== Proximity-labelled proteins near Flag-tagged estrogen receptor alpha in human MCF7 breast cancer cells, with and without doxycycline silencing (rows 1–175 of 350) ==

Biotinylation by antibody recognition (BAR) labels proteins lying close to a target inside fixed, permeabilised cells. A primary antibody binds the target, and an HRP-conjugated secondary antibody then converts biotin-phenol into short-lived radicals that tag neighbouring proteins, which are captured on streptavidin beads. Here an anti-Flag antibody directed labelling to Flag-tagged estrogen receptor alpha (ERα), a ligand-activated transcription factor that drives gene expression in ER-positive breast cancer. The construct sits under a Tet-Off promoter in MCF7 cells, so cells given doxycycline for 24 h, which silences the tagged receptor, serve as the negative control.

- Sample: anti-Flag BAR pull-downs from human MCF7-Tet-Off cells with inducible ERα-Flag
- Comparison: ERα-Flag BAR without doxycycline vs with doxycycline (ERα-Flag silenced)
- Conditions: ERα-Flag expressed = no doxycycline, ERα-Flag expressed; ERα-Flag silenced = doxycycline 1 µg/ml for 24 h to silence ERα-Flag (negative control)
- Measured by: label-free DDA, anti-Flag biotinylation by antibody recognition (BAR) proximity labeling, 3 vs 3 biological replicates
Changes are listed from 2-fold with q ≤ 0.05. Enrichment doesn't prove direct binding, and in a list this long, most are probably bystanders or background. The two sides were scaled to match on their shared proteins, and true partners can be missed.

Of 1372 proteins tested, 350 were enriched.

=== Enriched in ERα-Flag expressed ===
- CIRBP (Cold-inducible RNA-binding protein) [Q14011]: 60×
- LSM3 (U6 snRNA-associated Sm-like protein LSm3) [P62310]: 53×
- ESR1 (Estrogen receptor) [P03372]: 43×
- AKAP8L (A-kinase anchor protein 8-like) [Q9ULX6]: 26×
- FOXA1 (Hepatocyte nuclear factor 3-alpha) [P55317]: 26×
- RBMX (RNA-binding motif protein, X chromosome) [P38159]: 23×
- ALYREF (THO complex subunit 4) [Q86V81]: 22×
- SNRPA (U1 small nuclear ribonucleoprotein A) [P09012]: 21×
- WTAP (Pre-mRNA-splicing regulator WTAP) [Q15007]: 21×
- FIP1L1 (Pre-mRNA 3'-end-processing factor FIP1) [Q6UN15]: 20×
- PSPC1 (Paraspeckle component 1) [Q8WXF1]: 19×
- RFX1 (MHC class II regulatory factor RFX1) [P22670]: 19×
- ATF1 (Cyclic AMP-dependent transcription factor ATF-1) [P18846]: 17×
- DNAJC8 (DnaJ homolog subfamily C member 8) [O75937]: 16×
- RBM3 (RNA-binding protein 3) [P98179]: 16×
- PBRM1 (Protein polybromo-1) [Q86U86]: 16×
- PRCC (Proline-rich protein PRCC) [Q92733]: 14×
- SMARCE1 (SWI/SNF-related matrix-associated actin-dependent regulator of chromatin subfamily E member 1) [Q969G3]: 14×
- ZNF512 (Zinc finger protein 512) [Q96ME7]: 13×
- PRPF31 (U4/U6 small nuclear ribonucleoprotein Prp31) [Q8WWY3]: 13×
- SUPT5H (Transcription elongation factor SPT5) [O00267]: 13×
- HNRNPH3 (Heterogeneous nuclear ribonucleoprotein H3) [P31942]: 12×
- FUS (RNA-binding protein FUS) [P35637]: 12×
- PQBP1 (Polyglutamine-binding protein 1) [O60828]: 11×
- DAZAP1 (DAZ-associated protein 1) [Q96EP5]: 11×
- NAB2 (NGFI-A-binding protein 2) [Q15742]: 11×
- HNRNPA2B1 (Heterogeneous nuclear ribonucleoproteins A2/B1) [P22626]: 11×
- POLR2C (DNA-directed RNA polymerase II subunit RPB3) [P19387]: 11×
- DDX42 (ATP-dependent RNA helicase DDX42) [Q86XP3]: 11×
- KHDRBS1 (KH domain-containing, RNA-binding, signal transduction-associated protein 1) [Q07666]: 10×
- KRT7 (KRT7 protein) [Q3KNV1]: 10×
- HNRNPAB (Heterogeneous nuclear ribonucleoprotein A/B) [Q99729]: 10×
- SF3B1 (Splicing factor 3B subunit 1) [O75533]: 10×
- HNRNPCL1 (Heterogeneous nuclear ribonucleoprotein C-like 1) [O60812]: 10×
- SNW1 (SNW domain-containing protein 1) [Q13573]: 10×
- IK (Protein Red) [Q13123]: 9.9×
- HNRNPR (Heterogeneous nuclear ribonucleoprotein R) [O43390]: 9.9×
- NUP35 (Nucleoporin NUP35) [Q8NFH5]: 9.9×
- ARID1B (AT-rich interactive domain-containing protein 1B) [Q8NFD5]: 9.9×
- SON (Protein SON) [P18583]: 9.8×
- PSME3 (Proteasome activator complex subunit 3) [P61289]: 9.8×
- RAVER1 (Ribonucleoprotein PTB-binding 1) [Q8IY67]: 9.7×
- RBM17 (Splicing factor 45) [Q96I25]: 9.6×
- EFTUD2 (116 kDa U5 small nuclear ribonucleoprotein component) [Q15029]: 9.6×
- HNRNPH1 (Heterogeneous nuclear ribonucleoprotein H) [P31943]: 9.4×
- FUBP1 (Far upstream element-binding protein 1) [Q96AE4]: 9×
- CDK12 (Cyclin-dependent kinase 12) [Q9NYV4]: 9×
- RBM33 (RNA-binding protein 33) [Q96EV2]: 8.9×
- CDK11A (Cyclin-dependent kinase 11A) [Q9UQ88]: 8.7×
- MATR3 (Matrin-3) [P43243]: 8.6×
- DDX5 (Probable ATP-dependent RNA helicase DDX5) [P17844]: 8.6×
- RBM26 (RNA-binding protein 26) [Q5T8P6]: 8.6×
- HNRNPUL1 (Heterogeneous nuclear ribonucleoprotein U-like protein 1) [Q9BUJ2]: 8.6×
- FAM50A (Protein FAM50A) [Q14320]: 8.5×
- ELOA (Elongin-A) [Q14241]: 8.5×
- HNRNPH2 (Heterogeneous nuclear ribonucleoprotein H2) [P55795]: 8.5×
- SUPT6H (Transcription elongation factor SPT6) [Q7KZ85]: 8.5×
- KDM1A (Lysine-specific histone demethylase 1A) [O60341]: 8.5×
- AKAP8 (A-kinase anchor protein 8) [O43823]: 8.4×
- CDC5L (Cell division cycle 5-like protein) [Q99459]: 8.4×
- HNRNPDL (Heterogeneous nuclear ribonucleoprotein D-like) [O14979]: 8.3×
- MYEF2 (Myelin expression factor 2) [Q9P2K5]: 8.3×
- SRRT (Serrate RNA effector molecule homolog) [Q9BXP5]: 8.1×
- CCAR2 (Cell cycle and apoptosis regulator protein 2) [Q8N163]: 8.1×
- AHDC1 (Transcription factor Gibbin) [Q5TGY3]: 8.1×
- RBM10 (RNA-binding protein 10) [P98175]: 8×
- ILF3 (Interleukin enhancer-binding factor 3) [Q12906]: 8×
- SART1 (U4/U6.U5 tri-snRNP-associated protein 1) [O43290]: 8×
- HNRNPC (Heterogeneous nuclear ribonucleoproteins C1/C2) [P07910]: 8×
- CREB1 (Cyclic AMP-responsive element-binding protein 1) [P16220]: 8×
- U2AF1 (Splicing factor U2AF 35 kDa subunit) [Q01081]: 8×
- TAF15 (TATA-binding protein-associated factor 2N) [Q92804]: 7.9×
- HNRNPA0 (Heterogeneous nuclear ribonucleoprotein A0) [Q13151]: 7.9×
- HNRNPA1 (Heterogeneous nuclear ribonucleoprotein A1) [P09651]: 7.9×
- THRAP3 (Thyroid hormone receptor-associated protein 3) [Q9Y2W1]: 7.9×
- FOXK2 (Forkhead box protein K2) [Q01167]: 7.8×
- SNRPD3 (Small nuclear ribonucleoprotein Sm D3) [P62318]: 7.7×
- YLPM1 (YLP motif-containing protein 1) [P49750]: 7.7×
- CD2BP2 (CD2 antigen cytoplasmic tail-binding protein 2) [O95400]: 7.6×
- MBNL1 (Muscleblind-like protein 1) [Q9NR56]: 7.6×
- NONO (Non-POU domain-containing octamer-binding protein) [Q15233]: 7.5×
- SEPHS1 (Selenide, water dikinase 1) [P49903]: 7.5×
- RBM27 (RNA-binding protein 27) [Q9P2N5]: 7.5×
- TPR (Nucleoprotein TPR) [P12270]: 7.4×
- DDX39B (Spliceosome RNA helicase DDX39B) [Q13838]: 7.1×
- SF3B2 (Splicing factor 3B subunit 2) [Q13435]: 7×
- SNRNP70 (U1 small nuclear ribonucleoprotein 70 kDa) [P08621]: 7×
- ZNF326 (DBIRD complex subunit ZNF326) [Q5BKZ1]: 7×
- EWSR1 (RNA-binding protein EWS) [Q01844]: 6.9×
- WBP11 (WW domain-binding protein 11) [Q9Y2W2]: 6.9×
- MIDEAS (Mitotic deacetylase-associated SANT domain protein) [Q6PJG2]: 6.9×
- PABPN1 (Polyadenylate-binding protein 2) [Q86U42]: 6.7×
- YY1 (Transcriptional repressor protein YY1) [P25490]: 6.7×
- HNRNPD (Heterogeneous nuclear ribonucleoprotein D0) [Q14103]: 6.7×
- TP53BP1 (TP53-binding protein 1) [Q12888]: 6.6×
- HNRNPK (Heterogeneous nuclear ribonucleoprotein K) [P61978]: 6.5×
- ZCCHC8 (Zinc finger CCHC domain-containing protein 8) [Q6NZY4]: 6.5×
- HTATSF1 (17S U2 SnRNP complex component HTATSF1) [O43719]: 6.4×
- GRHL2 (Grainyhead-like protein 2 homolog) [Q6ISB3]: 6.4×
- ARID1A (AT-rich interactive domain-containing protein 1A) [O14497]: 6.3×
- TLE3 (Transducin-like enhancer protein 3) [Q04726]: 6.3×
- DDX17 (Probable ATP-dependent RNA helicase DDX17) [Q92841]: 6.3×
- ZFR (Zinc finger RNA-binding protein) [Q96KR1]: 6.3×
- YJU2 (Splicing factor YJU2) [Q9BW85]: 6.3×
- BRD2 (Bromodomain-containing protein 2) [P25440]: 6.2×
- SRSF9 (Serine/arginine-rich splicing factor 9) [Q13242]: 6.1×
- NRF1 (Nuclear respiratory factor 1) [Q16656]: 6.1×
- HNRNPL (Heterogeneous nuclear ribonucleoprotein L) [P14866]: 6.1×
- HNRNPA3 (Heterogeneous nuclear ribonucleoprotein A3) [P51991]: 6×
- METTL1 (tRNA (guanine-N(7)-)-methyltransferase) [Q9UBP6]: 6×
- RPRD1A (Regulation of nuclear pre-mRNA domain-containing protein 1A) [Q96P16]: 5.8×
- SLU7 (Pre-mRNA-splicing factor SLU7) [O95391]: 5.7×
- CDK5 (Cyclin-dependent kinase 5) [Q00535]: 5.7×
- NELFE (Negative elongation factor E) [P18615]: 5.6×
- RBM15 (RNA-binding protein 15) [Q96T37]: 5.6×
- CBX1 (Chromobox protein homolog 1) [P83916]: 5.6×
- PLRG1 (Pleiotropic regulator 1) [O43660]: 5.5×
- GTF2F2 (General transcription factor IIF subunit 2) [P13984]: 5.5×
- YAP1 (Transcriptional coactivator YAP1) [P46937]: 5.5×
- ELF1 (ETS-related transcription factor Elf-1) [P32519]: 5.5×
- POLDIP3 (Polymerase delta-interacting protein 3) [Q9BY77]: 5.4×
- PRP4K (Serine/threonine-protein kinase PRP4 homolog) [Q13523]: 5.4×
- CPSF7 (Cleavage and polyadenylation specificity factor subunit 7) [Q8N684]: 5.4×
- CHD3 (Chromodomain-helicase-DNA-binding protein 3) [Q12873]: 5.3×
- TCF20 (Transcription factor 20) [Q9UGU0]: 5.3×
- DHX9 (ATP-dependent RNA helicase A) [Q08211]: 5.3×
- SMC3 (Structural maintenance of chromosomes protein 3) [Q9UQE7]: 5.2×
- RBM8A (RNA-binding protein 8A) [Q9Y5S9]: 5.1×
- SRRM2 (Serine/arginine repetitive matrix protein 2) [Q9UQ35]: 5.1×
- DDX54 (ATP-dependent RNA helicase DDX54) [Q8TDD1]: 5.1×
- HDGF (Hepatoma-derived growth factor) [P51858]: 5.1×
- NELFA (Negative elongation factor A) [Q9H3P2]: 5.1×
- KAT8 (Histone acetyltransferase KAT8) [Q9H7Z6]: 5×
- CCAR1 (Cell division cycle and apoptosis regulator protein 1) [Q8IX12]: 4.9×
- CHD6 (Chromodomain-helicase-DNA-binding protein 6) [Q8TD26]: 4.9×
- PCYT1A (Choline-phosphate cytidylyltransferase A) [P49585]: 4.9×
- CDC40 (Pre-mRNA-processing factor 17) [O60508]: 4.9×
- PPP1R8 (Nuclear inhibitor of protein phosphatase 1) [Q12972]: 4.9×
- SNRNP40 (U5 small nuclear ribonucleoprotein 40 kDa protein) [Q96DI7]: 4.9×
- GSE1 (Genetic suppressor element 1) [Q14687]: 4.8×
- SMARCA4 (SWI/SNF-related matrix-associated actin-dependent regulator of chromatin subfamily A member 4) [P51532]: 4.8×
- HNRNPUL2 (Heterogeneous nuclear ribonucleoprotein U-like protein 2) [Q1KMD3]: 4.8×
- QKI (KH domain-containing RNA-binding protein QKI) [Q96PU8]: 4.8×
- ZNF281 (Zinc finger protein 281) [Q9Y2X9]: 4.8×
- SMU1 (WD40 repeat-containing protein SMU1) [Q2TAY7]: 4.8×
- PRR12 (Proline-rich protein 12) [Q9ULL5]: 4.8×
- PAPSS2 (Bifunctional 3'-phosphoadenosine 5'-phosphosulfate synthase 2) [O95340]: 4.7×
- RRP1B (Ribosomal RNA processing protein 1 homolog B) [Q14684]: 4.7×
- ZNF148 (Zinc finger protein 148) [Q9UQR1]: 4.7×
- RALY (RNA-binding protein Raly) [Q9UKM9]: 4.7×
- SMARCC2 (SWI/SNF complex subunit SMARCC2) [Q8TAQ2]: 4.7×
- CHERP (Calcium homeostasis endoplasmic reticulum protein) [Q8IWX8]: 4.7×
- GTF2I (General transcription factor II-I) [P78347]: 4.7×
- ZC3H4 (Zinc finger CCCH domain-containing protein 4) [Q9UPT8]: 4.7×
- HMGB1 (High mobility group protein B1) [P09429]: 4.7×
- HNRNPF (Heterogeneous nuclear ribonucleoprotein F) [P52597]: 4.6×
- SF1 (Splicing factor 1) [Q15637]: 4.6×
- FOSL2 (Fos-related antigen 2) [P15408]: 4.5×
- RBM5 (RNA-binding protein 5) [P52756]: 4.5×
- SAFB2 (Scaffold attachment factor B2) [Q14151]: 4.5×
- PAF1 (RNA polymerase II-associated factor 1 homolog) [Q8N7H5]: 4.4×
- SRCAP (Helicase SRCAP) [Q6ZRS2]: 4.4×
- DDA1 (DET1- and DDB1-associated protein 1) [Q9BW61]: 4.4×
- SCAF1 (Splicing factor, arginine/serine-rich 19) [Q9H7N4]: 4.4×
- CPSF6 (Cleavage and polyadenylation specificity factor subunit 6) [Q16630]: 4.4×
- NCBP3 (Nuclear cap-binding protein subunit 3) [Q53F19]: 4.4×
- TLK2 (Serine/threonine-protein kinase tousled-like 2) [Q86UE8]: 4.4×
- SAP18 (Histone deacetylase complex subunit SAP18) [O00422]: 4.4×
- XRCC6 (X-ray repair cross-complementing protein 6) [P12956]: 4.4×

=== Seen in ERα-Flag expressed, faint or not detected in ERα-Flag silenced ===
- NCOA5 (Nuclear receptor coactivator 5) [Q9HCD5]: 3/3 replicates
- RAMAC (RNA guanine-N7 methyltransferase activating subunit) [Q9BTL3]: 3/3 replicates
- MFAP1 (Microfibrillar-associated protein 1) [P55081]: 3/3 replicates
- U2AF2 (Splicing factor U2AF 65 kDa subunit) [P26368]: 3/3 replicates
- TFAP2C (Transcription factor AP-2 gamma) [Q92754]: 3/3 replicates
- RBM15B (Putative RNA-binding protein 15B) [Q8NDT2]: 3/3 replicates

ERα itself is strongly enriched, along with its pioneer factor FOXA1 and the SWI/SNF chromatin-remodelling subunits PBRM1 and SMARCE1. Most of the other enriched proteins are nuclear RNA-binding and splicing factors such as hnRNPs, snRNP components, FUS and RBMX. Proximity labelling tags neighbours within a few tens of nanometres, so enrichment does not by itself show direct binding.